# Insoluble proteins in baker's yeast lacking Hsf1, Msn2 and Msn4 after 60 min at 37 °C versus 25 °C (rows 1–348 of 696)

Hsf1 drives the heat shock response in Saccharomyces cerevisiae, and Msn2 and Msn4 are paralogous general stress transcription factors. Because Hsf1 is essential, it was conditionally depleted in a strain carrying msn2 and msn4 deletions. These cells were kept at 25 °C or shifted to 37 °C for 60 min. Lysates were then ultracentrifuged, and the pellet, which holds aggregated proteins as well as membranes, was analysed.

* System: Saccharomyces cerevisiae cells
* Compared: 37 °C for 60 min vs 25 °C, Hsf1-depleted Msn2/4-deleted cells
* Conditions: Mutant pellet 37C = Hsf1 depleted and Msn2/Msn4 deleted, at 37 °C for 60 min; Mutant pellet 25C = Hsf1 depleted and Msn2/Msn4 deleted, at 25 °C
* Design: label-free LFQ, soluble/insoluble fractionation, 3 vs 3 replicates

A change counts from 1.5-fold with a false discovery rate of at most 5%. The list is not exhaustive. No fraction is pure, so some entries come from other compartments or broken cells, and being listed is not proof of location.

Of 2753 proteins compared, 413 were higher and 283 lower in “Mutant pellet 37C” than in “Mutant pellet 25C”.

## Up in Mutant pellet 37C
* RAF1 [Q06891] — 48×, 3/3 agree, q=0.0003
* TY2B-GR2/TY2B-F [P0CX64] — 43×, 3/3 agree, q=0.0001
* NTH1 [P32356] — 23×, 3/3 agree, q=0.0003
* GLO1 [P50107] — 20×, 3/3 agree, q=3e-05
* HSP150 [P32478] — 19×, 3/3 agree, q=1e-05
* CAR1 [P00812] — 16×, 3/3 agree, q=0.0002
* YOL057W [Q08225] — 16×, 3/3 agree, q=0.003
* TSR4 [P25040] — 15×, 3/3 agree, q=0.0003
* UGA1 [P17649] — 12×, 3/3 agree, q=0.0004
* GLK1 [P17709] — 12×, 3/3 agree, q=0.0007
* SSA4 [P22202] — 12×, 3/3 agree, q=0.002
* DOG2/DOG1 [P38773] — 11×, 3/3 agree, q=0.0004
* SWI5 [P08153] — 11×, 3/3 agree, q=0.01
* BNA3 [P47039] — 11×, 3/3 agree, q=0.002
* CMK2 [P22517] — 11×, 3/3 agree, q=0.001
* RCN2 [Q12044] — 10×, 3/3 agree, q=0.005
* HSP42 [Q12329] — 9.6×, 2/2 agree, q=0.005
* RIB1 [P38066] — 9.5×, 3/3 agree, q=0.001
* ARO10 [Q06408] — 9.4×, 3/3 agree, q=3e-05
* PNC1 [P53184] — 8.6×, 3/3 agree, q=0.0003
* IML2 [P47031] — 8.6×, 3/3 agree, q=0.005
* MTD1 [Q02046] — 8.5×, 3/3 agree, q=0.0008
* TY2B-C [P25384] — 8.4×, 3/3 agree, q=8e-06
* RGA2 [Q06407] — 8.4×, 2/2 agree, q=0.02
* ENO1 [P00924] — 8.3×, 3/3 agree, q=8e-06
* APE1 [P14904] — 8×, 3/3 agree, q=0.0008
* RTS3 [P53289] — 8×, 3/3 agree, q=0.005
* GDE1 [Q02979] — 7.9×, 3/3 agree, q=0.0003
* BBC1 [P47068] — 7.8×, 3/3 agree, q=0.01
* MAS1 [P10507] — 7.7×, 3/3 agree, q=0.0005
* GRE3 [P38715] — 7.7×, 3/3 agree, q=0.0001
* YJL068C [P40363] — 7.3×, 3/3 agree, q=0.001
* BDH1 [P39714] — 7.1×, 3/3 agree, q=0.003
* OXP1 [P28273] — 7×, 3/3 agree, q=0.001
* TPM1 [P17536] — 6.9×, 3/3 agree, q=0.01
* SCW10 [Q04951] — 6.5×, 3/3 agree, q=0.001
* MRP8 [P35719] — 6.5×, 3/3 agree, q=0.0003
* DCS1 [Q06151] — 6.4×, 3/3 agree, q=0.001
* MYO3 [P36006] — 6.1×, 3/3 agree, q=0.005
* GRX5 [Q02784] — 6×, 3/3 agree, q=0.02
* HEM3 [P28789] — 5.8×, 3/3 agree, q=0.01
* OYE2 [Q03558] — 5.8×, 3/3 agree, q=1e-05
* BNA7 [Q04066] — 5.8×, 3/3 agree, q=0.003
* MET17 [P06106] — 5.7×, 3/3 agree, q=1e-05
* GCV1 [P48015] — 5.7×, 3/3 agree, q=0.005
* AOS1 [Q06624] — 5.6×, 3/3 agree, q=0.03
* YOR131C [Q12486] — 5.6×, 3/3 agree, q=0.001
* ENT3 [P47160] — 5.5×, 3/3 agree, q=0.04
* PTC1 [P35182] — 5.5×, 3/3 agree, q=0.003
* TRP1 [P00912] — 5.3×, 3/3 agree, q=0.0006
* YNL108C [P53929] — 5.3×, 3/3 agree, q=0.005
* FDC1 [Q03034] — 5.2×, 3/3 agree, q=0.0007
* SWA2 [Q06677] — 5.2×, 3/3 agree, q=0.003
* SIL1 [Q08199] — 5.1×, 3/3 agree, q=0.0008
* CYM1 [P32898] — 5.1×, 3/3 agree, q=0.001
* YER134C [P40081] — 4.9×, 3/3 agree, q=0.01
* GID8 [P40208] — 4.8×, 3/3 agree, q=0.003
* WHI4 [Q07655] — 4.8×, 3/3 agree, q=0.01
* SDS22 [P36047] — 4.8×, 3/3 agree, q=0.0003
* YIL108W [P40483] — 4.7×, 3/3 agree, q=6e-05
* YIR035C [P40579] — 4.7×, 3/3 agree, q=0.03
* UBA4 [P38820] — 4.6×, 3/3 agree, q=0.001
* GRE2 [Q12068] — 4.5×, 3/3 agree, q=0.001
* SMT3 [Q12306] — 4.5×, 3/3 agree, q=0.0003
* URA3 [P03962] — 4.5×, 3/3 agree, q=0.002
* IES4 [Q08561] — 4.5×, 3/3 agree, q=0.01
* PDX3 [P38075] — 4.5×, 3/3 agree, q=0.003
* ARO9 [P38840] — 4.4×, 3/3 agree, q=0.0003
* YMR027W [Q04371] — 4.4×, 3/3 agree, q=0.02
* CNB1 [P25296] — 4.4×, 3/3 agree, q=0.001
* PNP1 [Q05788] — 4.3×, 3/3 agree, q=0.007
* IOC2 [Q12072] — 4.2×, 3/3 agree, q=0.02
* REP2 [P03872] — 4.2×, 3/3 agree, q=0.0003
* BNA6 [P43619] — 4.2×, 3/3 agree, q=0.02
* RMD5 [Q12508] — 4.1×, 3/3 agree, q=0.006
* SSQ1 [Q05931] — 4.1×, 3/3 agree, q=0.01
* IRC24 [P40580] — 4×, 3/3 agree, q=0.003
* CIT2 [P08679] — 3.9×, 3/3 agree, q=0.001
* SYC1 [Q08553] — 3.9×, 3/3 agree, q=0.007
* HRI1 [Q05905] — 3.9×, 3/3 agree, q=0.0003
* YOL098C [Q12496] — 3.8×, 3/3 agree, q=0.002
* PBA1 [Q05778] — 3.8×, 3/3 agree, q=0.002
* DPH6 [Q12429] — 3.7×, 3/3 agree, q=0.03
* ISN1 [Q99312] — 3.7×, 3/3 agree, q=0.02
* PST1 [Q12355] — 3.7×, 3/3 agree, q=0.02
* TY2A-C/TY2A-DR3/TY2A-GR2/… [P25383] — 3.6×, 3/3 agree, q=0.008
* YMR315W [Q04869] — 3.6×, 3/3 agree, q=0.0005
* UBP2 [Q01476] — 3.6×, 3/3 agree, q=0.006
* GOR1 [P53839] — 3.6×, 3/3 agree, q=0.02
* INM1 [P38710] — 3.6×, 3/3 agree, q=0.005
* VPS28 [Q02767] — 3.5×, 2/2 agree, q=0.02
* CKI1 [P20485] — 3.5×, 3/3 agree, q=0.001
* LIA1 [P47120] — 3.5×, 3/3 agree, q=0.0003
* ARI1 [P53111] — 3.5×, 3/3 agree, q=0.0006
* HEM13 [P11353] — 3.4×, 3/3 agree, q=0.005
* NGL2 [Q03264] — 3.4×, 3/3 agree, q=0.02
* CIA1 [Q05583] — 3.4×, 3/3 agree, q=0.02
* NFU1 [P32860] — 3.3×, 3/3 agree, q=0.005
* PRM15 [Q03262] — 3.3×, 3/3 agree, q=0.008
* YGR250C [P53316] — 3.3×, 3/3 agree, q=0.007
* TDH1 [P00360] — 3.3×, 3/3 agree, q=0.001
* GPB1 [Q08886] — 3.3×, 3/3 agree, q=0.02
* SIM1 [P40472] — 3.3×, 3/3 agree, q=0.003
* NPY1 [P53164] — 3.3×, 3/3 agree, q=0.04
* REP1 [P03871] — 3.3×, 3/3 agree, q=0.001
* HIS4 [P00815] — 3.3×, 3/3 agree, q=0.003
* BRO1 [P48582] — 3.3×, 3/3 agree, q=0.008
* PEP8 [P40335] — 3.3×, 3/3 agree, q=0.005
* CAB4 [P53332] — 3.2×, 3/3 agree, q=0.004
* FRD1 [P32614] — 3.2×, 3/3 agree, q=0.0004
* UBR1 [P19812] — 3.2×, 3/3 agree, q=0.005
* CLP1 [Q08685] — 3.2×, 3/3 agree, q=0.03
* ROD1 [Q02805] — 3.2×, 3/3 agree, q=0.003
* RAD51 [P25454] — 3.1×, 3/3 agree, q=0.008
* REE1 [P40893] — 3.1×, 3/3 agree, q=0.02
* LAP2 [Q10740] — 3.1×, 3/3 agree, q=0.01
* GDI1 [P39958] — 3.1×, 3/3 agree, q=0.005
* RUP1 [Q12242] — 3.1×, 3/3 agree, q=0.006
* YGK1 [P53144] — 3.1×, 3/3 agree, q=0.03
* OTU1 [P43558] — 3.1×, 3/3 agree, q=0.02
* ROY1 [Q04847] — 3×, 3/3 agree, q=0.03
* WHI3 [P34761] — 3×, 3/3 agree, q=0.006
* LOT6 [Q07923] — 3×, 2/2 agree, q=0.04
* RXT2 [P38255] — 3×, 3/3 agree, q=0.003
* ECM21 [P38167] — 3×, 3/3 agree, q=0.02
* MET22 [P32179] — 3×, 3/3 agree, q=0.007
* YPS1 [P32329] — 3×, 3/3 agree, q=0.003
* TPS1 [Q00764] — 3×, 3/3 agree, q=0.001
* UBP15 [P50101] — 3×, 3/3 agree, q=0.008
* GTR2 [P53290] — 3×, 3/3 agree, q=0.04
* HIS5 [P07172] — 3×, 3/3 agree, q=0.05
* FBP26 [P32604] — 3×, 3/3 agree, q=0.01
* YPR1 [Q12458] — 3×, 3/3 agree, q=0.001
* SEC15 [P22224] — 2.9×, 3/3 agree, q=0.01
* VPS74 [Q06385] — 2.9×, 3/3 agree, q=0.02
* SUC2 [P00724] — 2.9×, 3/3 agree, q=0.03
* SSU72 [P53538] — 2.9×, 3/3 agree, q=0.004
* IKS1 [P47042] — 2.9×, 3/3 agree, q=0.006
* ARP8 [Q12386] — 2.9×, 3/3 agree, q=0.008
* MCD4 [P36051] — 2.9×, 3/3 agree, q=0.004
* UBP14 [P38237] — 2.9×, 3/3 agree, q=0.03
* YNL208W [P40159] — 2.9×, 3/3 agree, q=0.02
* PAA1 [Q12447] — 2.9×, 3/3 agree, q=0.001
* DAK1 [P54838] — 2.9×, 3/3 agree, q=0.0003
* TYW3 [P53177] — 2.9×, 3/3 agree, q=0.006
* AIP1 [P46680] — 2.9×, 3/3 agree, q=0.004
* GPA2 [P10823] — 2.9×, 3/3 agree, q=0.005
* MEU1 [Q07938] — 2.8×, 3/3 agree, q=0.05
* VID22 [Q05934] — 2.8×, 3/3 agree, q=0.03

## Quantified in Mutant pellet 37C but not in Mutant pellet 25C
* THI20 [Q08224] — 3/3 replicates
* YHR112C [P38716] — 3/3 replicates
* CAR2 [P07991] — 3/3 replicates
* DSD1 [P53095] — 3/3 replicates
* YKR011C [Q02209] — 3/3 replicates
* PLB3 [Q08108] — 3/3 replicates
* HMLALPHA2/MATALPHA2/HMRA2 [P0CY09] — 3/3 replicates
* FLP1 [P03870] — 3/3 replicates
* PMU1 [P36069] — 3/3 replicates
* GGA1 [Q06336] — 3/3 replicates
* ATG21 [Q02887] — 3/3 replicates
* PIR1 [Q03178] — 3/3 replicates
* ADD37 [Q03233] — 3/3 replicates
* YNL190W [P53872] — 3/3 replicates
* YBR053C [P38235] — 3/3 replicates
* HAC1 [P41546] — 3/3 replicates
* STR3 [P53101] — 3/3 replicates
* ATG19 [P35193] — 3/3 replicates
* BNA5 [Q05979] — 3/3 replicates
* SDS24 [P38314] — 3/3 replicates
* SED1 [Q01589] — 3/3 replicates
* TYE7 [P33122] — 3/3 replicates
* INO1 [P11986] — 3/3 replicates
* PIR3 [Q03180] — 3/3 replicates
* LTO1 [P53846] — 3/3 replicates
* JEM1 [P40358] — 3/3 replicates
* URH1 [Q04179] — 3/3 replicates
* TY1B-DR1 [Q03855] — 3/3 replicates
* YGR111W [P53265] — 3/3 replicates
* BUB3 [P26449] — 3/3 replicates
* MAD1 [P40957] — 3/3 replicates
* MPT5 [P39016] — 3/3 replicates
* UBX6 [P47049] — 3/3 replicates
* YBR062C [P38239] — 3/3 replicates
* GPM3 [Q12326] — 3/3 replicates
* CLB3 [P24870] — 3/3 replicates
* YOR289W [Q12012] — 3/3 replicates
* TY2B-OR2 [Q12501] — 3/3 replicates
* YPL067C [Q02754] — 3/3 replicates
* ADH5 [P38113] — 3/3 replicates
* YER152C [P10356] — 3/3 replicates
* NTA1 [P40354] — 3/3 replicates
* TY2B-LR1 [P0C2J3] — 3/3 replicates
* GPM2 [Q12008] — 3/3 replicates
* TRM12 [Q04235] — 3/3 replicates
* ABZ1 [P37254] — 3/3 replicates

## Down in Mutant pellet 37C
* YPR114W [Q06107] — 9.9×, 2/2 agree, q=0.001
* BDF2 [Q07442] — 5.7×, 2/2 agree, q=0.04
* PHO90 [P39535] — 4.9×, 2/2 agree, q=0.01
* ATP17 [Q06405] — 4.6×, 3/3 agree, q=0.04
* TNA1 [P53322] — 4.4×, 2/2 agree, q=0.03
* HSP78 [P33416] — 4.2×, 3/3 agree, q=0.02
* AST2 [P39945] — 3.9×, 3/3 agree, q=0.007
* GNP1 [P48813] — 3.9×, 3/3 agree, q=0.004
* HXK1 [P04806] — 3.9×, 3/3 agree, q=0.002
* LYP1 [P32487] — 3.5×, 3/3 agree, q=0.02
* YLR413W [Q06689] — 3.2×, 3/3 agree, q=0.001
* YJU3 [P28321] — 3.1×, 3/3 agree, q=0.002
* HIP1 [P06775] — 3.1×, 3/3 agree, q=0.04
* OPT1 [P40897] — 3×, 2/2 agree, q=0.009
* VOA1 [P53262] — 3×, 3/3 agree, q=0.003
* SKN1 [P33336] — 3×, 3/3 agree, q=0.008
* DLD1 [P32891] — 3×, 3/3 agree, q=0.002
* CTR1 [P49573] — 3×, 3/3 agree, q=0.0008
* EMP47 [P43555] — 3×, 3/3 agree, q=0.005
* HXT2 [P23585] — 3×, 3/3 agree, q=0.008
* FLC2 [P39719] — 3×, 3/3 agree, q=0.008
* BAP2 [P38084] — 3×, 3/3 agree, q=0.004
* EXP1 [Q07541] — 2.9×, 3/3 agree, q=0.01
* FRE1 [P32791] — 2.9×, 3/3 agree, q=0.03
* MRPL31 [P14063] — 2.9×, 3/3 agree, q=0.01
* COX5A [P00424] — 2.8×, 3/3 agree, q=0.003
* CHS7 [P38843] — 2.8×, 2/2 agree, q=0.02
* MAK5 [P38112] — 2.8×, 3/3 agree, q=0.005
* OAC1 [P32332] — 2.8×, 3/3 agree, q=0.02
* RRP15 [Q06511] — 2.8×, 3/3 agree, q=0.003
* YDL157C [Q12082] — 2.8×, 3/3 agree, q=0.01
* ACP1 [P32463] — 2.7×, 3/3 agree, q=0.05
* TMA16 [Q08687] — 2.7×, 3/3 agree, q=0.002
* NUC1 [P08466] — 2.7×, 3/3 agree, q=0.002
* PWP1 [P21304] — 2.7×, 3/3 agree, q=0.0006
* TFG1 [P41895] — 2.6×, 3/3 agree, q=0.006
* QCR10 [P37299] — 2.6×, 3/3 agree, q=0.005
* COX13 [P32799] — 2.6×, 3/3 agree, q=0.03
* CDS1 [P38221] — 2.6×, 3/3 agree, q=0.02
* RPC37 [P36121] — 2.6×, 3/3 agree, q=0.02
* CYC1 [P00044] — 2.6×, 3/3 agree, q=0.0005
* BUD20 [Q08004] — 2.5×, 3/3 agree, q=0.04
* MMT2 [Q08970] — 2.5×, 3/3 agree, q=0.02
* NSA1 [P53136] — 2.5×, 3/3 agree, q=0.003
* IFA38 [P38286] — 2.5×, 3/3 agree, q=0.005
* RAS1 [P01119] — 2.4×, 3/3 agree, q=0.006
* OLE1 [P21147] — 2.4×, 3/3 agree, q=0.05
* KEI1 [Q06346] — 2.4×, 3/3 agree, q=0.003
* FET3 [P38993] — 2.4×, 3/3 agree, q=0.04
* KTR7 [P40504] — 2.4×, 3/3 agree, q=0.03
* CIC1 [P38779] — 2.4×, 3/3 agree, q=0.002
* PHO88 [P38264] — 2.4×, 3/3 agree, q=0.006
* GIR2 [Q03768] — 2.4×, 3/3 agree, q=0.02
* YOR1 [P53049] — 2.4×, 3/3 agree, q=0.02
* CIR2 [Q08822] — 2.3×, 3/3 agree, q=0.02
* COX9 [P07255] — 2.3×, 3/3 agree, q=0.04
* RPF2 [P36160] — 2.3×, 3/3 agree, q=0.004
* UTP21 [Q06078] — 2.2×, 3/3 agree, q=0.009
* MNN1 [P39106] — 2.2×, 3/3 agree, q=0.002
* MIC26 [P50087] — 2.2×, 3/3 agree, q=0.01
* UTR2 [P32623] — 2.2×, 2/2 agree, q=0.04
* AZR1 [P50080] — 2.2×, 3/3 agree, q=0.02
* PEX11 [Q12462] — 2.2×, 3/3 agree, q=0.01
* NHP6A [P11632] — 2.2×, 3/3 agree, q=0.02
* YMR253C [Q04835] — 2.2×, 3/3 agree, q=0.02
* UTP14 [Q04500] — 2.2×, 3/3 agree, q=0.04
* NOP16 [P40007] — 2.2×, 3/3 agree, q=0.007
* AVT1 [P47082] — 2.2×, 3/3 agree, q=0.01
* CYT1 [P07143] — 2.2×, 3/3 agree, q=0.002
* LOC1 [P43586] — 2.2×, 3/3 agree, q=0.003
* YGR283C [P53336] — 2.2×, 2/2 agree, q=0.04
* GDA1 [P32621] — 2.2×, 3/3 agree, q=0.02
* HEH2 [Q03281] — 2.2×, 3/3 agree, q=0.02
* HXT4 [P32467] — 2.2×, 3/3 agree, q=0.05
* ESF2 [P53743] — 2.2×, 3/3 agree, q=0.02
* RIM15 [P43565] — 2.2×, 3/3 agree, q=0.03
* POM152 [P39685] — 2.2×, 3/3 agree, q=0.02
* HHO1 [P53551] — 2.2×, 3/3 agree, q=0.007
* RLP7 [P40693] — 2.2×, 3/3 agree, q=0.005
* EMC1 [P25574] — 2.2×, 3/3 agree, q=0.02
* RPA34 [P47006] — 2.1×, 3/3 agree, q=0.03
* GAL11 [P19659] — 2.1×, 3/3 agree, q=0.02
* SUR7 [P54003] — 2.1×, 3/3 agree, q=0.02
* SFK1 [P35735] — 2.1×, 3/3 agree, q=0.02
* RPL4B [P49626] — 2.1×, 3/3 agree, q=0.006
* SPC110 [P32380] — 2.1×, 3/3 agree, q=0.005
* RRP14 [P36080] — 2.1×, 3/3 agree, q=0.04
* COX4 [P04037] — 2.1×, 3/3 agree, q=0.005
* BUD21 [Q08492] — 2.1×, 3/3 agree, q=0.02
* HTA2/HTA1 [P04912] — 2.1×, 3/3 agree, q=0.02
* SAM3 [Q08986] — 2.1×, 3/3 agree, q=0.03
* TMA7 [Q3E764] — 2.1×, 3/3 agree, q=0.02
* UBP10 [P53874] — 2.1×, 2/2 agree, q=0.04
* PAM17 [P36147] — 2×, 3/3 agree, q=0.02
* ERG4 [P25340] — 2×, 3/3 agree, q=0.007
* SLY41 [P22215] — 2×, 3/3 agree, q=0.03
* URB1 [P34241] — 2×, 3/3 agree, q=0.01
* TIM9 [O74700] — 2×, 3/3 agree, q=0.02
* LRP1 [P38801] — 2×, 3/3 agree, q=0.01
* HTB1/HTB2 [P02293] — 2×, 3/3 agree, q=0.002
* NOP15 [P53927] — 2×, 3/3 agree, q=0.02
* RPL39 [P04650] — 2×, 3/3 agree, q=0.02
* OMS1 [Q06668] — 2×, 3/3 agree, q=0.03
* SYO1 [Q07395] — 2×, 3/3 agree, q=0.04
* NOP6 [Q07623] — 2×, 3/3 agree, q=0.009
* KRE2 [P27809] — 1.9×, 3/3 agree, q=0.004
* SNG1 [P46950] — 1.9×, 3/3 agree, q=0.02
* SSO1 [P32867] — 1.9×, 3/3 agree, q=0.007
* ALG9 [P53868] — 1.9×, 3/3 agree, q=0.005
* NOP1 [P15646] — 1.9×, 3/3 agree, q=0.003
* RLP24 [Q07915] — 1.9×, 3/3 agree, q=0.009
* AKR1 [P39010] — 1.9×, 3/3 agree, q=0.04
* RPA12 [P32529] — 1.9×, 3/3 agree, q=0.009
* RPL19B/RPL19A [P0CX83] — 1.9×, 3/3 agree, q=0.03
* RPL26A [P05743] — 1.9×, 3/3 agree, q=0.003
* ANT1 [Q06497] — 1.9×, 3/3 agree, q=0.04
* ELO3 [P40319] — 1.9×, 3/3 agree, q=0.03
* ZEO1 [Q08245] — 1.9×, 3/3 agree, q=0.001
* YPR010C-A [A5Z2X5] — 1.9×, 3/3 agree, q=0.03
* AST1 [P35183] — 1.9×, 3/3 agree, q=0.03
* TIF11 [P38912] — 1.9×, 3/3 agree, q=0.05
* FKS1 [P38631] — 1.9×, 3/3 agree, q=0.001
* NOB1 [Q08444] — 1.9×, 3/3 agree, q=0.05
* TIM11 [P81449] — 1.9×, 3/3 agree, q=0.007
* NOP58 [Q12499] — 1.9×, 3/3 agree, q=0.003
* SDH3 [P33421] — 1.9×, 3/3 agree, q=0.008
* ESS1 [P22696] — 1.8×, 3/3 agree, q=0.04
* TPO1 [Q07824] — 1.8×, 3/3 agree, q=0.05
* PGA2 [P53903] — 1.8×, 3/3 agree, q=0.005
* NOP13 [P53883] — 1.8×, 3/3 agree, q=0.01
* UTP23 [Q12339] — 1.8×, 3/3 agree, q=0.02
* FRE7 [Q12333] — 1.8×, 3/3 agree, q=0.006
* NSA2 [P40078] — 1.8×, 3/3 agree, q=0.02
* PIS1 [P06197] — 1.8×, 3/3 agree, q=0.01
* NOP56 [Q12460] — 1.8×, 3/3 agree, q=0.003
* GET1 [P53192] — 1.8×, 3/3 agree, q=0.02
* JNM1 [P36224] — 1.8×, 3/3 agree, q=0.05
* ARX1 [Q03862] — 1.8×, 3/3 agree, q=0.009
* PTR2 [P32901] — 1.8×, 3/3 agree, q=0.007
* LCB2 [P40970] — 1.8×, 3/3 agree, q=0.004
* NSR1 [P27476] — 1.8×, 3/3 agree, q=0.002
* HOC1 [P47124] — 1.8×, 3/3 agree, q=0.01
* ZRC1 [P20107] — 1.8×, 3/3 agree, q=0.01
* NOP7 [P53261] — 1.8×, 3/3 agree, q=0.007
* NQM1 [P53228] — 1.8×, 3/3 agree, q=0.04
* YHM2 [Q04013] — 1.8×, 3/3 agree, q=0.03
* ANP1 [P32629] — 1.8×, 3/3 agree, q=0.01
* NDE1 [P40215] — 1.8×, 3/3 agree, q=0.003
* URB2 [P47108] — 1.8×, 3/3 agree, q=0.01

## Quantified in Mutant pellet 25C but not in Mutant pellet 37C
* FUI1 [P38196] — 3/3 replicates
* CPR8 [P53728] — 3/3 replicates
* NAR1 [P23503] — 3/3 replicates
* RTT107 [P38850] — 3/3 replicates

A rise here means more of a protein sediments with the insoluble material, not necessarily that more is made. Proteins of the cytoplasm as a group shift upward while membrane, ER and plasma membrane proteins shift down, which fits soluble proteins entering the pellet. Ty2 retrotransposon polyproteins and the 2-micron plasmid proteins RAF1 and FLP1 are among the gains.